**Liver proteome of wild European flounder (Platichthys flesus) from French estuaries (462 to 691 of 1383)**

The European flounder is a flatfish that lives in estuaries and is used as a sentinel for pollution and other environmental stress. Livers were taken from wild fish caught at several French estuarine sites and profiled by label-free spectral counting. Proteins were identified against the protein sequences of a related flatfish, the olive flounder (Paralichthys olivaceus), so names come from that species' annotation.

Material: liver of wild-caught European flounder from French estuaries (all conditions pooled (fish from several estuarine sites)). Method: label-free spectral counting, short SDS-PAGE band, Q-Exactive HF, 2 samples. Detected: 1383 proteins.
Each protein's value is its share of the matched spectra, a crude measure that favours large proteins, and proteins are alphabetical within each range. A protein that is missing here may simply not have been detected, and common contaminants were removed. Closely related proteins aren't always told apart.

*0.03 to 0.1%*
Gene or accession	Protein name
XP_019933563.1	ribosome-binding protein 1-like, partial
XP_019933586.1	histone H4, partial
XP_019933596.1	hydroxysteroid dehydrogenase-like protein 2
XP_019933808.1	spectrin alpha chain, non-erythrocytic 1-like, partial
XP_019933891.1	glucose-6-phosphate isomerase-like
XP_019933970.1	annexin A2
XP_019934438.1	sorting nexin-1-like
XP_019934643.1	pseudouridine-metabolizing bifunctional protein C1861.05-like isoform X1
XP_019934960.1	alpha-aminoadipic semialdehyde synthase, mitochondrial
XP_019935289.1	fibronectin-like
XP_019935757.1	sorbitol dehydrogenase-like
XP_019935778.1	ferritin, heavy subunit
XP_019935863.1	LOW QUALITY PROTEIN: xaa-Pro dipeptidase
XP_019935897.1	bifunctional purine biosynthesis protein PURH
XP_019936567.1	lamin-B2
XP_019936640.1	profilin-2 isoform X1
XP_019936669.1	phosphoribosylformylglycinamidine synthase
XP_019937240.1	SEC14-like protein 2 isoform X1
XP_019937295.1	annexin A4-like
XP_019937514.1	beta-hexosaminidase subunit beta isoform X1
XP_019937714.1	vitamin K-dependent gamma-carboxylase isoform X1
XP_019937959.1	transmembrane emp24 domain-containing protein 2 isoform X1
XP_019938106.1	cofilin-2-like
XP_019938208.1	developmentally-regulated GTP-binding protein 1
XP_019938496.1	L-xylulose reductase
XP_019938616.1	voltage-dependent anion-selective channel protein 2-like
XP_019938716.1	peroxisomal 2,4-dienoyl-CoA reductase isoform X1
XP_019938748.1	ras-related C3 botulinum toxin substrate 1
XP_019938906.1	eukaryotic peptide chain release factor GTP-binding subunit ERF3A
XP_019938943.1	26S protease regulatory subunit 8 isoform X1
XP_019938983.1	60S ribosomal protein L36a
XP_019939245.1	EH domain-containing protein 1-like
XP_019939451.1	signal peptidase complex subunit 3
XP_019939466.1	signal recognition particle subunit SRP68
XP_019939703.1	mitochondrial dicarboxylate carrier
XP_019939732.1	proteasome subunit beta type-3
XP_019939906.1	
XP_019939989.1	phosphoribosyl pyrophosphate synthase-associated protein 1-like isoform X1
XP_019940492.1	protein phosphatase 1A isoform X1
XP_019940562.1	kinectin isoform X1
XP_019940649.1	ADP-ribosylation factor 6
XP_019941579.1	serine/threonine-protein phosphatase 2A catalytic subunit alpha isoform
XP_019941703.1	plastin-3-like
XP_019941872.1	protein-glutamine gamma-glutamyltransferase 2-like
XP_019942056.1	proteasome subunit alpha type-5
XP_019942174.1	inter-alpha-trypsin inhibitor heavy chain H3
XP_019942385.1	40S ribosomal protein S26
XP_019942427.1	guanine nucleotide-binding protein G(i) subunit alpha-2
XP_019942688.1	methyltransferase-like protein 7A
XP_019943684.1	glyoxalase domain-containing protein 4
XP_019943823.1	cytochrome P450 2G1-like
XP_019943862.1	clustered mitochondria protein homolog isoform X1
XP_019944279.1	translocon-associated protein subunit delta
XP_019944475.1	ATP synthase F(0) complex subunit B1, mitochondrial
XP_019944476.1	E3 ubiquitin-protein ligase HUWE1 isoform X1
XP_019944694.1	nuclease-sensitive element-binding protein 1 isoform X5
XP_019944735.1	EF-hand domain-containing protein D2
XP_019944772.1	serine/arginine-rich splicing factor 6-like
XP_019944853.1	myosin light polypeptide 6 isoform X1
XP_019944915.1	eukaryotic translation initiation factor 2 subunit 2
XP_019944952.1	serine--tRNA ligase, cytoplasmic
XP_019945876.1	fatty acid-binding protein, heart-like
XP_019945997.1	eukaryotic translation initiation factor 3 subunit I
XP_019946222.1	collagen alpha-2(I) chain
XP_019946255.1	glutathione S-transferase A-like
XP_019946291.1	tyrosine--tRNA ligase, cytoplasmic
XP_019946816.1	plectin-like isoform X1
XP_019946952.1	glyceraldehyde-3-phosphate dehydrogenase 2
XP_019946961.1	phosphatidylinositide phosphatase SAC1-A
XP_019946985.1	eukaryotic translation initiation factor 3 subunit H
XP_019947041.1	proteasome subunit alpha type-6
XP_019947084.1	epoxide hydrolase 1
XP_019947231.1	hyaluronan-binding protein 2-like
XP_019947438.1	glutathione S-transferase A4-like
XP_019947490.1	methylmalonate-semialdehyde dehydrogenase [acylating], mitochondrial-like
XP_019947609.1	aldose reductase-like
XP_019947993.1	sorting nexin-5
XP_019948036.1	putative adenosylhomocysteinase 3
XP_019948276.1	heat shock cognate 71 kDa protein-like
XP_019948280.1	chymotrypsin-like protease CTRL-1
XP_019948290.1	2-hydroxyacyl-CoA lyase 1 isoform X1
XP_019948382.1	monoacylglycerol lipase ABHD12-like
XP_019948842.1	endoplasmic reticulum resident protein 44
XP_019948931.1	mannosyl-oligosaccharide 1,2-alpha-mannosidase IA-like isoform X1
XP_019948966.1	26S protease regulatory subunit 6B isoform X1
XP_019948967.1	26S protease regulatory subunit 6B isoform X2
XP_019949074.1	electron transfer flavoprotein subunit beta
XP_019949085.1	metalloreductase STEAP4
XP_019949478.1	malectin
XP_019949815.1	116 kDa U5 small nuclear ribonucleoprotein component
XP_019950038.1	dynamin-2 isoform X1
XP_019950107.1	cAMP-dependent protein kinase catalytic subunit alpha isoform X1
XP_019950413.1	glutathione S-transferase omega-1
XP_019950553.1	alpha-2-macroglobulin-like isoform X1
XP_019950686.1	40S ribosomal protein S25
XP_019950786.1	RAC-beta serine/threonine-protein kinase
XP_019951003.1	fibrinogen alpha chain
XP_019951013.1	ethanolamine-phosphate phospho-lyase isoform X1
XP_019951094.1	GMP reductase 2-like
XP_019951687.1	heterogeneous nuclear ribonucleoprotein A1-like isoform X1
XP_019951707.1	nascent polypeptide-associated complex subunit alpha isoform X1
XP_019951721.1	cellular nucleic acid-binding protein isoform X1
XP_019951729.1	rho-related GTP-binding protein RhoA-D
XP_019951795.1	60S ribosomal protein L32
XP_019951879.1	F-actin-capping protein subunit alpha-1-like
XP_019951939.1	erlin-1
XP_019952229.1	bifunctional 3'-phosphoadenosine 5'-phosphosulfate synthase 2-like
XP_019952236.1	aflatoxin B1 aldehyde reductase member 4-like
XP_019952308.1	poly(rC)-binding protein 2 isoform X1
XP_019952440.1	mannose-1-phosphate guanyltransferase beta
XP_019952513.1	40S ribosomal protein S23
XP_019952519.1	UDP-glucuronosyltransferase 2C1-like isoform X1
XP_019953060.1	delta-1-pyrroline-5-carboxylate synthase-like
XP_019953508.1	L-2-hydroxyglutarate dehydrogenase, mitochondrial
XP_019953560.1	solute carrier family 2, facilitated glucose transporter member 2
XP_019953828.1	peptidyl-prolyl cis-trans isomerase FKBP2
XP_019953834.1	guanidinoacetate N-methyltransferase
XP_019953956.1	regulator of nonsense transcripts 1 isoform X1
XP_019954173.1	proteasome subunit beta type-1
XP_019954187.1	eukaryotic translation initiation factor 3 subunit M
XP_019954367.1	importin-7
XP_019954424.1	60S ribosomal protein L5-like
XP_019954649.1	uncharacterized protein LOC109637003
XP_019954800.1	phosphatidylethanolamine-binding protein 1
XP_019955080.1	DNA damage-binding protein 1
XP_019955410.1	glycogen [starch] synthase, liver
XP_019955882.1	3-hydroxybutyrate dehydrogenase type 2
XP_019956174.1	lambda-crystallin homolog
XP_019956691.1	hydroxyacyl-coenzyme A dehydrogenase, mitochondrial
XP_019956765.1	lipopolysaccharide-responsive and beige-like anchor protein isoform X1
XP_019956859.1	aminoacyl tRNA synthase complex-interacting multifunctional protein 1
XP_019957057.1	inter-alpha-trypsin inhibitor heavy chain H3-like isoform X1
XP_019957453.1	NADH dehydrogenase [ubiquinone] flavoprotein 1, mitochondrial-like isoform X1
XP_019957532.1	ribonuclease UK114-like isoform X2
XP_019957775.1	cytochrome P450 2F2-like
XP_019958148.1	elongation factor 1-delta-like isoform X1
XP_019958782.1	annexin A13-like isoform X1
XP_019958954.1	cystathionine beta-synthase-like
XP_019959036.1	heterogeneous nuclear ribonucleoprotein K isoform X1
XP_019959424.1	importin-5
XP_019959642.1	tubulin alpha-1C chain-like
XP_019959787.1	erythrocyte band 7 integral membrane protein isoform X1
XP_019959930.1	epiplakin-like
XP_019960060.1	nucleolar protein 58
XP_019960150.1	splicing factor 3B subunit 3
XP_019960730.1	hemopexin-like
XP_019960780.1	leucine-rich repeat-containing protein 59 isoform X1
XP_019961183.1	B-cell receptor-associated protein 31
XP_019961209.1	ezrin-like
XP_019961228.1	sulfotransferase 1C1-like
XP_019961483.1	elongation factor Tu, mitochondrial
XP_019961491.1	glycogen [starch] synthase, muscle-like
XP_019961500.1	putative L-aspartate dehydrogenase isoform X1
XP_019961942.1	26S proteasome non-ATPase regulatory subunit 3
XP_019961946.1	actin-related protein 3
XP_019962091.1	ubiquitin carboxyl-terminal hydrolase 7 isoform X1
XP_019962133.1	CDK5 regulatory subunit-associated protein 3
XP_019962226.1	purine nucleoside phosphorylase-like
XP_019962802.1	cell division control protein 42 homolog isoform X2
XP_019962931.1	LOW QUALITY PROTEIN: thimet oligopeptidase-like
XP_019963367.1	myosin-9-like, partial
XP_019963557.1	protein transport protein Sec24C isoform X1
XP_019963673.1	high choriolytic enzyme 2-like
XP_019963799.1	heterogeneous nuclear ribonucleoprotein A/B-like isoform X1
XP_019963946.1	ketohexokinase
XP_019964337.1	thymidine phosphorylase, partial
XP_019964342.1	sideroflexin-1
XP_019964410.1	2-oxoglutarate dehydrogenase, mitochondrial-like
XP_019964636.1	40S ribosomal protein S7
XP_019964767.1	long-chain specific acyl-CoA dehydrogenase, mitochondrial
XP_019965084.1	NADH-cytochrome b5 reductase 2-like
XP_019965220.1	tyrosine aminotransferase
XP_019965447.1	collagen alpha-1(VI) chain
XP_019965767.1	far upstream element-binding protein 3-like, partial
XP_019965795.1	lanosterol synthase
XP_019965815.1	calnexin-like
XP_019965874.1	probable ATP-dependent RNA helicase DDX5 isoform X1
XP_019965888.1	aldehyde dehydrogenase family 16 member A1, partial
XP_019965890.1	ferritin, middle subunit
XP_019966026.1	CDGSH iron-sulfur domain-containing protein 1
XP_019966520.1	4-hydroxy-2-oxoglutarate aldolase, mitochondrial-like, partial
XP_019966639.1	2,4-dienoyl-CoA reductase, mitochondrial-like, partial
XP_019966701.1	ribose-phosphate pyrophosphokinase 2-like
XP_019966717.1	26S proteasome non-ATPase regulatory subunit 13, partial
XP_019966905.1	probable serine carboxypeptidase CPVL
XP_019967212.1	selenium-binding protein 1-like, partial
XP_019967292.1	transducin beta-like protein 2
XP_019967448.1	actin-related protein 2/3 complex subunit 2
XP_019967468.1	spectrin beta chain, non-erythrocytic 1-like, partial
XP_019967923.1	signal peptidase complex subunit 2
XP_019968106.1	S-formylglutathione hydrolase
XP_019968127.1	filamin-B-like
XP_019968224.1	importin subunit beta-1, partial
XP_019968255.1	spectrin alpha chain, non-erythrocytic 1-like
XP_019968284.1	eukaryotic translation initiation factor 3 subunit F
XP_019968344.1	phosphotriesterase-related protein
XP_019968349.1	T-complex protein 1 subunit beta, partial
XP_019968355.1	T-complex protein 1 subunit beta-like, partial
XP_019968411.1	creatine kinase B-type
XP_019969049.1	glucose-6-phosphate isomerase-like, partial
XP_019969345.1	major vault protein-like, partial
XP_019969583.1	C-1-tetrahydrofolate synthase, cytoplasmic-like

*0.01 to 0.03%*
Gene or accession	Description
XP_019934502.1	peptidyl-prolyl cis-trans isomerase FKBP4
XP_019934818.1	probable 2-oxoglutarate dehydrogenase E1 component DHKTD1, mitochondrial
XP_019935599.1	isocitrate dehydrogenase
XP_019936473.1	cytochrome P450 2J2-like
XP_019936523.1	omega-amidase NIT2 isoform X1
XP_019937600.1	beta-centractin
XP_019937995.1	surfeit locus protein 4
XP_019938184.1	serine palmitoyltransferase 1
XP_019940057.1	26S proteasome non-ATPase regulatory subunit 12
XP_019940597.1	calmodulin
XP_019947687.1	nicotinamide phosphoribosyltransferase, partial
XP_019948856.1	protein transport protein Sec61 subunit beta
XP_019954902.1	dehydrogenase/reductase SDR family member 1
XP_019955453.1	nucleosome assembly protein 1-like 1 isoform X1
XP_019956435.1	betaine--homocysteine S-methyltransferase 1-like
XP_019958527.1	protein arginine N-methyltransferase 1 isoform X1
XP_019958993.1	septin-7 isoform X1
XP_019959022.1	transmembrane emp24 domain-containing protein 7
XP_019959522.1	alpha-actinin-4-like isoform X2
XP_019960187.1	adenylate kinase 2, mitochondrial
XP_019960522.1	glutaredoxin-3
XP_019961736.1	leukotriene A-4 hydrolase
XP_019963906.1	prolyl endopeptidase-like
XP_019963995.1	heterogeneous nuclear ribonucleoprotein A/B isoform X1
XP_019964811.1	acyl-CoA synthetase family member 2, mitochondrial-like
XP_019965445.1	minor histocompatibility antigen H13
XP_019967852.1	hydroxymethylglutaryl-CoA synthase, cytoplasmic isoform X1
XP_019967924.1	UDP-N-acetylhexosamine pyrophosphorylase-like protein 1